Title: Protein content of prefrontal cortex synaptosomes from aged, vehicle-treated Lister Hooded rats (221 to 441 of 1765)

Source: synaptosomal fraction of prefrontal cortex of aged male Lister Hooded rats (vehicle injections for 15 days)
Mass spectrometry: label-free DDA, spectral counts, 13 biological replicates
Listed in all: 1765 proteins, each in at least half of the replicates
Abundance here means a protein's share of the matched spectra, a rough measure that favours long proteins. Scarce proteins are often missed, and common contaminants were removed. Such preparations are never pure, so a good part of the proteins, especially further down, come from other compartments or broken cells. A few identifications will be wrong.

221. Gdi2; 0.11%, usual location: cytoplasm and membrane
222. Gfap; 0.11%, usual location: cytoplasm
223. Slc3a2; 0.11%, usual location: apical cell membrane and cell membrane
224. Mpp2; 0.11%, usual location: cell projection and dendrite
225. Uchl1; 0.11%, usual location: cytoplasm and endoplasmic reticulum
226. Idh2; 0.11%, usual location: mitochondrion
227. Dlg2; 0.11%, usual location: cell membrane and postsynaptic density
228. Ehd3; 0.11%, usual location: recycling endosome membrane and cell membrane
229. Homer1; 0.11%, usual location: cytoplasm and postsynaptic density
230. Synpo; 0.11%, usual location: cytoplasm and cytoskeleton
231. Eef1a1; 0.11%, usual location: cytoplasm and nucleus
232. Eef1g; 0.11%
233. Fahd2a; 0.11%, usual location: mitochondrion
234. Gja1; 0.11%, usual location: cell membrane and cell junction
235. Macf1; 0.11%, usual location: cytoplasm and cytoskeleton
236. Aldh5a1; 0.11%, usual location: mitochondrion
237. Slc25a11; 0.11%, usual location: mitochondrion
238. Hsph1; 0.11%, usual location: cytoplasm
239. Amph; 0.11%, usual location: cytoplasmic vesicle and secretory vesicle
240. Gnaq; 0.11%, usual location: cell membrane and Golgi
241. Tkt; 0.11%
242. Cct3; 0.11%, usual location: cytoplasm
243. Sfxn1; 0.11%, usual location: mitochondrion
244. Prdx5; 0.11%, usual location: mitochondrion and cytoplasm
245. Sgip1; 0.11%, usual location: membrane and clathrin-coated pit
246. Mapt; 0.11%, usual location: cytoplasm and cytosol
247. Rac1/Rhoq; 0.11%, usual location: cell membrane and melanosome
248. Mdh1; 0.11%, usual location: cytoplasm and cytosol
249. Cap2; 0.11%, usual location: cell membrane
250. Actn4; 0.11%, usual location: nucleus and cytoplasm
251. Ncdn; 0.1%, usual location: cytoplasm and cytosol
252. Iqsec1; 0.1%, usual location: cytoplasm and nucleus
253. Gnb2; 0.1%, usual location: cytoplasm and perinuclear region
254. Wdr1; 0.1%, usual location: cytoplasm and cytoskeleton
255. Nrcam; 0.1%, usual location: cell membrane and cell projection
256. Cap1; 0.1%, usual location: cell membrane
257. Palm; 0.1%, usual location: cell membrane and cell projection
258. Slc17a7/Slc17a1; 0.1%, usual location: cytoplasmic vesicle and secretory vesicle
259. Otub1; 0.1%, usual location: cytoplasm
260. Epb41l1; 0.1%, usual location: cytoplasm and cytoskeleton
261. Rtn3; 0.1%, usual location: endoplasmic reticulum and Golgi
262. Dctn1; 0.1%, usual location: cytoplasm and cytoskeleton
263. Atp5f1c; 0.1%, usual location: mitochondrion
264. Rab2a; 0.1%, usual location: endoplasmic reticulum and melanosome
265. Cox4i1; 0.099%, usual location: mitochondrion
266. Pygm; 0.099%
267. Ahcyl1; 0.098%, usual location: endoplasmic reticulum and cytoplasm
268. Add1; 0.098%, usual location: cytoplasm and cytoskeleton
269. Acsl5/Acsl1; 0.098%, usual location: mitochondrion and endoplasmic reticulum
270. Actr3; 0.097%, usual location: cytoplasm and cytoskeleton
271. Lgi1; 0.097%, usual location: secreted and synapse
272. Qdpr; 0.097%
273. Rab3a; 0.097%, usual location: cytoplasm and cytosol
274. Lonp1; 0.096%, usual location: mitochondrion
275. Sccpdh; 0.096%
276. Rab14; 0.096%, usual location: recycling endosome and early endosome membrane
277. Eif4a2; 0.096%
278. Atp5mg; 0.096%, usual location: mitochondrion
279. Septin8; 0.095%, usual location: cytoplasm and cytoskeleton
280. Rpn1; 0.095%, usual location: endoplasmic reticulum
281. Shank2; 0.095%, usual location: apical cell membrane and cytoplasm
282. Samm50; 0.095%, usual location: mitochondrion and cytoplasm
283. Shank1; 0.095%, usual location: cytoplasm and synapse
284. Gstm7; 0.093%, usual location: cytoplasm
285. Ryr2; 0.093%, usual location: sarcoplasmic reticulum membrane
286. Add2; 0.093%, usual location: cytoplasm and cytoskeleton
287. Mt-co2; 0.092%, usual location: mitochondrion
288. Grm2; 0.092%, usual location: cell membrane and synapse
289. Oat; 0.092%, usual location: mitochondrion
290. Dbn1; 0.091%, usual location: cytoplasm and cell projection
291. Capza2; 0.091%
292. Flot2; 0.091%, usual location: membrane and endosome
293. Ywhaq; 0.091%, usual location: cytoplasm
294. Dnajc5; 0.091%, usual location: cytoplasm and cytosol
295. Atp6v1e1; 0.09%, usual location: apical cell membrane and cytoplasmic vesicle
296. Dctn2; 0.09%, usual location: cytoplasm and cytoskeleton
297. Camk2b; 0.089%, usual location: sarcoplasmic reticulum membrane and synapse
298. Lsamp; 0.089%, usual location: cell membrane
299. Cox5a; 0.087%, usual location: mitochondrion
300. Efhd2; 0.087%, usual location: membrane raft
301. Camkv; 0.087%, usual location: cell membrane and cytoplasmic vesicle membrane
302. Pdia6; 0.087%, usual location: endoplasmic reticulum and cell membrane
303. Snd1; 0.087%, usual location: cytoplasm and nucleus
304. Gnaz; 0.086%, usual location: membrane
305. Nefl; 0.086%, usual location: cell projection and axon
306. Stip1; 0.086%, usual location: cytoplasm and nucleus
307. Shank3; 0.086%, usual location: cytoplasm and postsynaptic density
308. Acly; 0.086%, usual location: cytoplasm and cytosol
309. Thy1; 0.085%, usual location: cell membrane
310. Camk2g; 0.085%, usual location: sarcoplasmic reticulum membrane
311. Suclg1; 0.085%, usual location: mitochondrion
312. Pabpc1; 0.085%, usual location: cytoplasm and stress granule
313. Actr1a; 0.085%, usual location: cytoplasm and cytoskeleton
314. Cntnap1; 0.084%, usual location: membrane and cell junction
315. Dlg3; 0.084%
316. Tuba4a; 0.083%, usual location: cytoplasm and cytoskeleton
317. Tf; 0.083%, usual location: secreted
318. Prdx6; 0.083%, usual location: cytoplasm and lysosome
319. Gpr158; 0.083%, usual location: cell membrane and postsynaptic cell membrane
320. Ak1; 0.083%, usual location: cytoplasm
321. Map2k1; 0.083%, usual location: cytoplasm and cytoskeleton
322. Echs1; 0.083%, usual location: mitochondrion
323. C1qbp; 0.082%, usual location: mitochondrion and nucleus
324. Maob; 0.082%, usual location: mitochondrion
325. Psap; 0.082%, usual location: lysosome and secreted
326. Auh; 0.082%, usual location: mitochondrion
327. Sdhb; 0.082%, usual location: mitochondrion
328. Ywhah; 0.081%, usual location: cytoplasm
329. Actr2; 0.08%, usual location: cytoplasm and cytoskeleton
330. Kpnb1; 0.079%, usual location: cytoplasm and nucleus
331. Arhgdia; 0.079%, usual location: cytoplasm
332. Dpysl4; 0.079%, usual location: cytoplasm
333. Gria3; 0.079%, usual location: cell membrane and postsynaptic cell membrane
334. Cisd1; 0.079%, usual location: mitochondrion
335. Slc4a10; 0.079%, usual location: basolateral cell membrane and apical cell membrane
336. Rab1b; 0.078%, usual location: cytoplasm and membrane
337. Septin9; 0.078%, usual location: cytoplasm and cytoskeleton
338. Mark2; 0.078%, usual location: cell membrane and lateral cell membrane
339. Prkcb; 0.078%, usual location: cytoplasm and nucleus
340. Rps3; 0.078%, usual location: cytoplasm and nucleus
341. Hadhb; 0.077%, usual location: mitochondrion and endoplasmic reticulum
342. Hpca; 0.077%, usual location: cytoplasm and cytosol
343. Cadm2; 0.077%, usual location: cell membrane and synapse
344. Hibadh; 0.077%, usual location: mitochondrion
345. Phyhip; 0.077%
346. Ppp3r1; 0.077%, usual location: cytoplasm and cytosol
347. Park7; 0.076%, usual location: cell membrane and cytoplasm
348. Sv2a; 0.076%, usual location: presynapse and cytoplasmic vesicle
349. Cox6c1/Cox6c2; 0.075%, usual location: mitochondrion
350. Caskin1; 0.075%, usual location: cytoplasm
351. Mgll; 0.075%, usual location: cytoplasm and cytosol
352. Rhoa; 0.075%, usual location: cell membrane and cytoplasm
353. Rab7a; 0.075%, usual location: cytoplasmic vesicle and phagosome membrane
354. Acsf2; 0.075%, usual location: mitochondrion
355. Etfdh; 0.075%, usual location: mitochondrion
356. Rpn2; 0.075%, usual location: endoplasmic reticulum
357. Sv2b/Sv2c; 0.074%, usual location: cytoplasmic vesicle and secretory vesicle
358. Septin2; 0.074%, usual location: cytoplasm and cytoskeleton
359. Vps45; 0.074%, usual location: Golgi and endosome membrane
360. L1cam; 0.074%, usual location: cell membrane and cell projection
361. Ywhab; 0.074%, usual location: cytoplasm and melanosome
362. Pcyox1; 0.074%, usual location: lysosome
363. Slc32a1; 0.073%, usual location: cytoplasmic vesicle and secretory vesicle
364. Nucb1; 0.073%, usual location: Golgi and cytoplasm
365. Pcmt1; 0.073%, usual location: cytoplasm and cytosol
366. Crym; 0.073%, usual location: cytoplasm
367. Rack1; 0.073%, usual location: cell membrane and cytoplasm
368. Atic; 0.073%, usual location: cytoplasm and cytosol
369. Hnrnpk; 0.073%, usual location: cytoplasm and nucleus
370. Gnas; 0.072%, usual location: cell membrane
371. Uggt1; 0.072%, usual location: endoplasmic reticulum
372. Ywhag; 0.072%, usual location: cytoplasm and cytosol
373. Arl8b; 0.072%, usual location: late endosome membrane and lysosome
374. Pfkl; 0.072%, usual location: cytoplasm
375. Sh3glb2; 0.071%, usual location: cytoplasm
376. Fscn1; 0.071%, usual location: cytoplasm and cytosol
377. Ctbp2/Ctbp1; 0.071%, usual location: nucleus and synapse
378. Stxbp5; 0.071%, usual location: cytoplasm and cell membrane
379. Ctsd; 0.071%, usual location: lysosome and melanosome
380. Pebp1; 0.071%, usual location: cytoplasm and membrane
381. Grin2b/Grin2c/Grin2d; 0.071%, usual location: cell membrane and postsynaptic cell membrane
382. Cyb5r3; 0.071%, usual location: endoplasmic reticulum and mitochondrion
383. Eef1a2; 0.071%, usual location: endoplasmic reticulum
384. Hspe1; 0.071%, usual location: mitochondrion
385. Gnai1; 0.07%, usual location: nucleus and cytoplasm
386. Hnrnpa2b1; 0.07%, usual location: nucleus and cytoplasm
387. Pafah1b1; 0.07%, usual location: cytoplasm and cytoskeleton
388. Pgrmc1; 0.069%, usual location: microsome membrane and smooth endoplasmic reticulum membrane
389. Csrp1; 0.069%, usual location: nucleus
390. Pip5k1a/Pip5k1b/Pip5k1c; 0.069%, usual location: cell membrane and cytoplasm
391. Mfn2; 0.069%, usual location: mitochondrion
392. Gpm6a; 0.068%, usual location: cell membrane and cell projection
393. Tagln3; 0.068%
394. Pgm1; 0.068%, usual location: cytoplasm
395. Arhgef2; 0.068%, usual location: cytoplasm and cytoskeleton
396. Rplp0; 0.068%, usual location: nucleus and cytoplasm
397. Rpl4; 0.067%, usual location: cytoplasm
398. Rpl3; 0.067%, usual location: nucleus and nucleolus
399. Gk; 0.067%, usual location: mitochondrion and nucleus
400. Atp6v1f; 0.067%, usual location: cytoplasmic vesicle and secretory vesicle
401. Ppp3cb; 0.067%, usual location: cytoplasm
402. Kif2b/Kif2a; 0.066%, usual location: cytoplasm and cytoskeleton
403. Calr; 0.066%, usual location: endoplasmic reticulum and cytoplasm
404. Anks1b; 0.066%, usual location: cytoplasm and nucleus
405. Abcb8; 0.066%, usual location: mitochondrion
406. P56571 – ES1 protein homolog, mitochondrial; 0.066%, usual location: mitochondrion
407. Ptprs; 0.066%, usual location: cell membrane and cell projection
408. Etfa; 0.066%, usual location: mitochondrion
409. Dbi; 0.066%, usual location: endoplasmic reticulum and Golgi
410. Vars1; 0.066%
411. Pak1; 0.065%, usual location: cytoplasm and cell junction
412. Sec22b; 0.065%, usual location: endoplasmic reticulum and Golgi
413. Acsbg2/Acsbg1; 0.065%, usual location: cytoplasm and membrane
414. Nptn; 0.065%, usual location: cell membrane and postsynaptic density
415. Ap1b1; 0.065%, usual location: Golgi and cytoplasmic vesicle
416. Dnm3; 0.064%, usual location: cytoplasm and cytoskeleton
417. Eif5a; 0.064%, usual location: cytoplasm and nucleus
418. Lrrc7; 0.064%, usual location: cytoplasm and postsynaptic density
419. Capzb; 0.064%, usual location: cytoplasm and cytoskeleton
420. Cadm3; 0.064%, usual location: cell membrane and cell junction
421. Necap1/Necap2; 0.064%, usual location: cytoplasmic vesicle and clathrin-coated vesicle membrane
422. Dpysl5; 0.064%, usual location: cytoplasm
423. Rap1a; 0.063%, usual location: cell membrane and cytoplasm
424. Syp; 0.063%, usual location: cytoplasmic vesicle and secretory vesicle
425. Ndufa5; 0.063%, usual location: mitochondrion
426. Rapgef2; 0.063%, usual location: cell membrane and cytoplasm
427. Bpnt1; 0.063%
428. Hras; 0.063%, usual location: cell membrane and Golgi
429. Anxa3; 0.063%
430. Ddost; 0.062%, usual location: endoplasmic reticulum
431. Ptprz1; 0.062%, usual location: cell membrane and secreted
432. Cyb5r1; 0.062%, usual location: membrane
433. Cdh2; 0.062%, usual location: cell membrane and sarcolemma
434. Anxa5; 0.062%
435. S100b; 0.062%, usual location: cytoplasm and nucleus
436. Trap1; 0.062%, usual location: mitochondrion
437. Bdh1; 0.062%, usual location: mitochondrion
438. Gad2; 0.062%, usual location: cytoplasm and cytosol
439. Ppib; 0.061%, usual location: endoplasmic reticulum and melanosome
440. Rab1A; 0.061%, usual location: Golgi and endoplasmic reticulum
441. Rab3c; 0.061%, usual location: cell membrane